## NADP-specific glutamate dehydrogenase (gdhA) in Escherichia coli

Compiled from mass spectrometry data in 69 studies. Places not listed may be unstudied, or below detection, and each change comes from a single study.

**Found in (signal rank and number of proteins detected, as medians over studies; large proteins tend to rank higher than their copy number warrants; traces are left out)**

cultured cells (Escherichia coli with Piromyces finnis)	#400 of 1600 (1 study)
cultured cells	#520 of 1700 (59 studies, middle half 190 to 780)
cultured cells (Escherichia coli with Escherichia virus T7)	#730 of 2700 (1 study)
biofilm	#750 of 2100 (2 studies, 750 to 760)
adhered cells	#710 of 1000 (1 study)
cultured cells (Escherichia coli with Escherichia phage hildybeyeler)	#1300 of 2400 (1 study)

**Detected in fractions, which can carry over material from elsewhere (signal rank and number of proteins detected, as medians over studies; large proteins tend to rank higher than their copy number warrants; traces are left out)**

cultured cells, soluble fraction	#67 of 2100 (1 study)
culture medium (Escherichia phage lambda with Escherichia coli)	#68 of 1500 (1 study)
cultured cells, protein aggregates	#90 of 2400 (1 study)
cultured cells, soluble high molecular weight fraction	#120 of 1800 (1 study)
cultured cells, insoluble fraction	#210 of 2100 (1 study)

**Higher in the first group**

Escherichia coli MG1655 cells grown in LB | dnaKJ deletion vs wild type | 1.8x (n=2)
Escherichia coli MG1655 cells grown in LB | dnaKJ and lon deletion vs wild type | 2.2x (n=2)
Escherichia coli K-12 MG1655 cells grown in MOPS glucose minimal medium | fur deletion vs wild type, aerobic growth | 1.6x (n=3)
Escherichia coli K-12 MG1655 cells grown in MOPS glucose minimal medium | fur ryhB double deletion vs wild type, aerobic growth | 1.5x (n=3)
Escherichia coli MG1655 cultures grown to mid-log phase | relA spoT double mutant vs wild type | 4.7x (n=3)
Escherichia coli K-12 MG1655 cells grown in Gutnick minimal medium and nitrogen-starved for 24 h | hfq deletion vs wild type | 8x (n=3)
Escherichia coli K-12 MG1655 cultures in minimal medium | 0.95 mM glyphosate from start (chronic) vs vehicle control | 1.5x (n=3)
engineered formatotrophic Escherichia coli K4 strains carrying the mevalonate pathway plasmid | evolved K4Me2 vs K4e parental strain, during mevalonate production | 2x (n=4)
engineered E. coli strain MX203 cultures | 0.5 mM IPTG vs no IPTG, phaB plasmid | 1.6x (n=3)
human SNU-C5 colorectal cancer cells | EPEC-1 TirAA infection (2 h) vs uninfected | 26x (n=2)

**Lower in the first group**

Escherichia coli K-12 cells | editing-deficient IleRS vs wild-type IleRS, both with clpB deletion and norvaline added | 1.6x (n=4)
Escherichia coli K-12 cells | valine added vs no addition, editing-deficient IleRS with clpB deletion | 1.6x (n=4)
Escherichia coli K-12 cells | norvaline added vs no addition, editing-deficient IleRS with clpB deletion | 2.9x (n=4)
Escherichia coli K-12 cells | valine added vs no addition, editing-deficient IleRS | 1.6x (n=4)
Escherichia coli K-12 cells | norvaline added vs no addition, editing-deficient IleRS | 2.9x (n=4)
Escherichia coli clinical strain B36 cells | human serum vs RPMI medium, 2 h | 1.6x (n=6)
Escherichia coli clinical strain MS14387 cells | human serum vs RPMI medium, 2 h | 1.5x (n=6)
Escherichia coli K-12 MG1655 cells grown in MOPS glucose minimal medium | aerobic vs anaerobic growth, wild type | 2.2x (n=3)
Escherichia coli K-12 cells growing in LB | 90 min outgrowth vs stationary phase (0 min) | 2.5x (n=2)
OOPS interphase (protein-RNA adducts) from UV-cross-linked Escherichia coli K-12 DH5α cells grown in M9LB medium | exponential phase vs lag phase | 1.4x (n=3)
Escherichia coli K-12 MG1655 cells grown in Gutnick minimal medium and nitrogen-starved for 24 h | sdsR deletion vs wild type | 1.5x (n=3)
Escherichia coli ATCC 25922 grown to early stationary phase in Mueller-Hinton broth | nitroxoline-resistant mutant M1 vs wild type | 1.9x (n=4)
Escherichia coli ATCC 25922 grown to early stationary phase in Mueller-Hinton broth | nitroxoline-resistant mutant M10 vs wild type | 2.4x (n=4)
Escherichia coli K-12 MG1655 cultures | lon E240K suppressor vs rnpA49 parent, both at 30 C | 1.5x (n=2)
Escherichia coli K-12 MG1655 cultures | lon E240K suppressor vs rnpA49 parent, both at 40 C | 1.3x (n=2)
Escherichia coli K-12 MG1655 cultures | 5x rnpA49 amplification vs rnpA49 parent, both at 30 C | 1.3x (n=2)
Escherichia coli BW25113 cells grown anaerobically in LB with nitrate | tusA deletion vs wild type | 1.6x (n=3)
Escherichia coli ATCC 25922 cells grown in LB to early stationary phase | corramycin (0.125x MIC) vs DMSO | 2.5x (n=4)
Escherichia coli BW25113 cells grown in M9 minimal medium | glucose plus casamino acids vs glucose only, wild type | 24x (n=3)
Escherichia coli BW25113 cells grown in M9 minimal medium | glucose plus casamino acids vs glucose only, argR deletion | 12x (n=3)
Escherichia coli cells grown in M9 minimal medium | strain LY177 vs strain BW25113, both in glucose | 3.6x (n=3)
Escherichia coli cells grown in M9 minimal medium | glucose plus casamino acids vs glucose only, strain LY177 | 44x (n=3)
Escherichia coli BW25113 cells grown in Mueller Hinton broth, exponential phase | tolC ybjP double deletion vs wild type, exponential phase | 8.1x (n=3)
Escherichia coli BW25113 cells grown in Mueller Hinton broth, stationary phase | tolC ybjP double deletion vs wild type, stationary phase | 3.7x (n=3)
Escherichia coli K-12 MG1655 cells in late stationary phase LB culture | tsp deletion vs wild type | 1.8x (n=3)

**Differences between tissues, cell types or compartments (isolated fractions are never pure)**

Escherichia coli cultured cells | outer membrane vesicles vs parent whole bacteria | 2.3x higher (n=3)